Title: Mus musculus Crk (Adapter molecule crk) (entries 1 to 195 of 391)

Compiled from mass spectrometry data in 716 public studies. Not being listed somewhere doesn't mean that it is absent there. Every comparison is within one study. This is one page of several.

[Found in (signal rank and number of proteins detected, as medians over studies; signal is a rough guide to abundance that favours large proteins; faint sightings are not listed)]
glomeruli	#520 of 9700 (1 study)
midbrain	#390 of 5100 (1 study)
orthotopic ovarian tumor	#190 of 930 (1 study)
liver sinusoidal endothelial cells	#560 of 6500 (1 study)
mini-oocytes	#540 of 6000 (1 study)
C2C12 myoblasts	#310 of 1700 (1 study)
kidney glomerulus	#760 of 8800 (1 study)
embryo head	#740 of 7400 (1 study)
Renca cells	#260 of 920 (1 study)
liver endothelial cells	#560 of 4100 (1 study)
pancreatic cancer cells	#770 of 7100 (1 study)
C2C12 cells	#750 of 6100 (2 studies, 540 to 970)
lung fibroblasts	#850 of 7100 (1 study)
late 2-cell embryo	#740 of 5200 (2 studies, 620 to 860)
Hepa 1-6 cells	#820 of 6100 (2 studies, 790 to 860)
seminal vesicle	#260 of 560 (1 study)
large intestine	#960 of 7300 (1 study)
iKras PDAC cells	#830 of 5100 (1 study)
late 1-cell embryo	#850 of 5200 (2 studies, 730 to 970)
glomerular endothelial cells	#760 of 4000 (1 study)
dentate gyrus	#770 of 3800 (2 studies, 520 to 1000)
lung	#930 of 5400 (20 studies, middle half 730 to 1300)
proximal colon	#980 of 5900 (1 study)
visceral adipose tissue	#1000 of 6300 (2 studies)
thoracic aorta	#860 of 4400 (2 studies, 470 to 1200)
cortical cultures (Mus musculus with Human alphaherpesvirus 1)	#830 of 4100 (1 study)
cortical cultures	#670 of 2700 (2 studies, 480 to 870)
distal colon	#1000 of 6000 (1 study)
lung adenocarcinoma cells	#980 of 5500 (1 study)
neocortex	#950 of 5100 (1 study)
NCU10K cells	#800 of 3600 (1 study)
gonadal adipose tissue	#1100 of 6400 (1 study)
nucleus accumbens	#1000 of 5400 (1 study)
cardiac outflow tract	#1100 of 6200 (1 study)
neuroblastoma tumor	#1300 of 8200 (2 studies, 880 to 1700)
B16-F10 cells	#1200 of 7400 (1 study)
podocytes	#1000 of 5500 (2 studies, 890 to 1200)
subcutaneous adipose tissue	#1100 of 6200 (2 studies, 940 to 1300)
LM3 cells	#1100 of 5800 (1 study)
intestine	#1300 of 7600 (3 studies, 1100 to 1500)
hippocampus	#920 of 4100 (47 studies, middle half 790 to 1000)
frontal cortex	#950 of 4200 (3 studies, 940 to 1200)
MII oocytes	#1100 of 5200 (3 studies, 780 to 1100)
corpus callosum	#1100 of 5100 (2 studies, 840 to 1300)
forebrain	#1000 of 4700 (2 studies, 860 to 1200)
subcutaneous white adipose tissue	#1200 of 6100 (3 studies, 1100 to 1600)
renal proximal tubule cells	#680 of 2000 (1 study)
stomach	#1300 of 7700 (3 studies, 1300 to 1500)
ovary	#1300 of 6900 (2 studies, 1200 to 1300)
striatum	#1100 of 4700 (11 studies, middle half 880 to 1500)
hematopoietic stem cells	#1100 of 5100 (2 studies, 600 to 1600)
tibialis anterior muscle	#770 of 2400 (2 studies, 650 to 890)
brain	#1000 of 4400 (46 studies, middle half 880 to 1400)
skin fibroblasts	#1200 of 5400 (1 study)
somites	#1400 of 7500 (1 study)
olfactory bulb	#1100 of 5200 (2 studies, 950 to 1300)
aorta	#950 of 3600 (5 studies, 720 to 1700)
cortex	#920 of 3400 (4 studies, 650 to 1200)
cerebral cortex	#1100 of 4400 (16 studies, middle half 770 to 1200)
dentate gyrus granule cell layer	#980 of 3700 (1 study)
astrocytes	#1300 of 6800 (2 studies, 1000 to 1600)
bEnd.3 cells	#1200 of 5300 (2 studies, 900 to 1400)
mesangial cells	#940 of 3500 (1 study)
morula	#1100 of 4300 (2 studies, 990 to 1100)
mammary tumor cells	#850 of 2800 (2 studies, 740 to 960)
AML12 cells	#1000 of 4100 (3 studies, 790 to 1200)
aortic root	#810 of 2400 (1 study)
cerebellum	#980 of 3600 (11 studies, middle half 880 to 1100)
brainstem	#1200 of 5000 (2 studies, 1100 to 1200)
oocytes and preimplantation embryos	#840 of 2600 (1 study)
pancreatic epithelial cells	#1200 of 5400 (1 study)
pancreatic cancer organoids	#1200 of 5100 (1 study)
B16 cells	#1200 of 5600 (1 study)
calvarial osteoblasts	#1200 of 4800 (1 study)
epididymal white adipose tissue	#1200 of 4800 (5 studies, 560 to 2000)
retina	#1100 of 4500 (9 studies, middle half 970 to 1500)
prefrontal cortex	#1300 of 5600 (4 studies, 790 to 1300)
neural retina	#1300 of 6200 (2 studies, 1000 to 1600)
cortical astrocytes	#1000 of 3900 (2 studies, 730 to 1300)
cultured microglia	#1400 of 7000 (1 study)
primary neurons	#1600 of 9200 (1 study)
muscle stem cells	#1300 of 5900 (2 studies, 1100 to 1500)
sciatic nerve	#1200 of 5500 (6 studies, 660 to 1900)
pericytes	#1200 of 5000 (1 study)
head	#1300 of 5800 (1 study)
posterior presomitic mesoderm	#1500 of 7400 (1 study)
cortico-hippocampal neurons	#1100 of 3800 (1 study)
cancer-associated fibroblasts	#1300 of 5500 (1 study)
ileum	#1300 of 6100 (1 study)
hippocampal neurons	#1500 of 7300 (2 studies, 710 to 2300)
anterior presomitic mesoderm	#1500 of 7500 (1 study)
cecum	#1100 of 4200 (1 study)
soleus muscle	#1200 of 4500 (6 studies, 780 to 1400)
left ventricle	#1200 of 4700 (6 studies, 1000 to 1900)
glomerulus	#1200 of 4200 (5 studies, 400 to 2500)
suprachiasmatic nucleus	#690 of 1500 (1 study)
lens fiber cells	#860 of 2300 (1 study)
lens	#990 of 3100 (2 studies, 840 to 1100)
lung tumor	#1300 of 5000 (2 studies, 940 to 1600)
4-cell embryo	#810 of 2000 (3 studies, 810 to 1000)
full-grown oocytes	#1000 of 3200 (2 studies, 780 to 1200)
cortical neurons (Mus musculus with West Nile virus)	#1300 of 4800 (1 study)
pluripotent stem cells	#1500 of 7000 (1 study)
pancreas	#1500 of 7000 (3 studies, 1200 to 1700)
intestinal epithelial cells	#1500 of 7300 (1 study)
germinal vesicle oocytes	#1100 of 3800 (2 studies, 960 to 1300)
kidney	#1300 of 5200 (24 studies, middle half 1200 to 1500)
reprogrammed hepatocytes	#1100 of 3800 (1 study)
brain endothelial cells	#1100 of 3700 (6 studies, 420 to 1500)
oocytes	#980 of 2800 (6 studies, 560 to 1800)
thalamus	#1300 of 5200 (2 studies, 1000 to 1600)
microglia	#1400 of 6000 (9 studies, middle half 1300 to 1600)
tail tendon	#910 of 2300 (1 study)
forebrain excitatory neurons	#1300 of 4700 (1 study)
small intestine	#1500 of 6000 (2 studies, 1300 to 1600)
C2C12 myotubes	#1200 of 3700 (4 studies, 900 to 2800)
submandibular gland	#1200 of 3900 (1 study)
small mesenteric artery	#630 of 1100 (1 study)
embryo	#1400 of 5400 (2 studies, 1200 to 1600)
rectus femoris muscle	#990 of 2700 (1 study)
bone marrow-derived macrophages	#1500 of 6200 (8 studies, middle half 1300 to 1700)
right ventricle	#1300 of 4800 (4 studies, 970 to 1800)
hippocampal CA pyramidal cell layer	#1200 of 3800 (1 study)
heart left ventricle	#1300 of 4200 (5 studies, 1000 to 2200)
alveolar macrophages	#1200 of 4000 (1 study)
2-cell embryo	#840 of 1800 (2 studies, 800 to 880)
spinal cord	#1100 of 3300 (5 studies, 940 to 1500)
ML-1 cells	#1600 of 7000 (1 study)
alveolar type 2 cells	#1200 of 3700 (1 study)
embryonic cerebral cortex	#1600 of 6200 (2 studies, 1200 to 1900)
cortical neurons	#1400 of 5200 (8 studies, middle half 1300 to 1800)
spinal cord neural stem cells	#1500 of 5400 (1 study)
neural stem cells	#1200 of 3600 (4 studies, 860 to 1800)
colon (Mus musculus with Citrobacter rodentium)	#1400 of 4700 (1 study)
gastrocnemius muscle	#1200 of 3400 (5 studies, 660 to 1600)
fibroblasts	#1600 of 6400 (2 studies, 1600 to 1700)
hypothalamus	#1300 of 3900 (9 studies, middle half 1000 to 1800)
heart infarct border zone	#1100 of 2900 (1 study)
retinal progenitor cells	#1400 of 4700 (1 study)
superior mesenteric artery	#1000 of 2400 (1 study)
colon	#1200 of 3300 (12 studies, middle half 1100 to 1400)
muscle satellite cells	#1100 of 2700 (1 study)
abscess interface (Mus musculus with Staphylococcus aureus)	#970 of 2200 (1 study)
granulosa cells	#1200 of 3200 (1 study)
induced regulatory T cells	#1300 of 3800 (1 study)
Paneth cells (Mus musculus with Salmonella enterica)	#1400 of 4600 (1 study)
Hoxb8-derived macrophages	#1500 of 5100 (2 studies, 1400 to 1600)
8-cell embryo	#910 of 1900 (4 studies, 790 to 1000)
forepaw	#1200 of 3500 (1 study)
Paneth cells	#1400 of 4600 (1 study)
heart	#1300 of 3700 (32 studies, middle half 1100 to 1600)
cerebral microvessels	#1000 of 2300 (1 study)
dorsal root ganglion macrophages	#900 of 1900 (1 study)
tenocytes	#1700 of 6200 (1 study)
small cell lung cancer cells	#1600 of 5700 (1 study)
NIH-3T3 cells	#1400 of 4300 (9 studies, middle half 860 to 1600)
embryonic fibroblasts	#1500 of 5000 (25 studies, middle half 1100 to 1600)
hippocampal slice culture	#900 of 1800 (1 study)
3T3-L1 adipocytes	#1200 of 3000 (1 study)
cardiomyocytes	#1300 of 3900 (2 studies, 990 to 1700)
adipose tissue	#1700 of 6500 (1 study)
1-cell embryo	#970 of 2000 (2 studies, 880 to 1100)
middle cerebral artery	#710 of 1100 (1 study)
E0771 cells	#1700 of 6000 (1 study)
immortalized bone marrow-derived macrophages	#1500 of 4400 (5 studies, 1200 to 2600)
motor cortex	#1000 of 2100 (1 study)
LLC cells	#1600 of 5500 (1 study)
gonadal white adipocytes	#1900 of 7600 (1 study)
intestinal crypts	#1400 of 4100 (1 study)
brown adipose tissue	#1500 of 4500 (10 studies, middle half 1200 to 1600)
paw skin	#1900 of 6900 (2 studies, 1600 to 2100)
jejunum	#1600 of 5400 (3 studies, 1200 to 1800)
back skin	#1300 of 3600 (1 study)
spinal cord stem cell cultures	#1600 of 4900 (1 study)
gastruloids	#1600 of 5000 (1 study)
aortic arch	#1000 of 1900 (2 studies, 950 to 1100)
triceps brachii muscle	#1000 of 2000 (1 study)
MEF cells	#1700 of 5100 (1 study)
Pfa1 cells	#1500 of 4100 (1 study)
spleen	#1900 of 7000 (10 studies, middle half 1700 to 2300)
sublingual gland	#1500 of 3900 (1 study)
diaphragm	#1800 of 6100 (1 study)
circle of Willis	#1500 of 4000 (1 study)
peritoneal macrophages	#1900 of 6800 (1 study)
pancreatic islets	#2000 of 7200 (4 studies, 1400 to 2900)
skeletal muscle	#1400 of 3600 (13 studies, middle half 1100 to 1700)
cochlea	#920 of 1500 (1 study)
TtT/GF cells	#1100 of 2000 (1 study)
dorsal root ganglion	#2100 of 7900 (3 studies, 1700 to 3400)
primary myoblasts	#1700 of 5000 (2 studies, 1500 to 2000)
colonic mucus	#940 of 1500 (1 study)
MPC3 cells	#1200 of 2500 (1 study)
spinal cord macrophages	#2200 of 8400 (1 study)
tendon	#1300 of 3000 (2 studies, 1200 to 1400)
right atrium	#1800 of 5500 (2 studies, 1600 to 2000)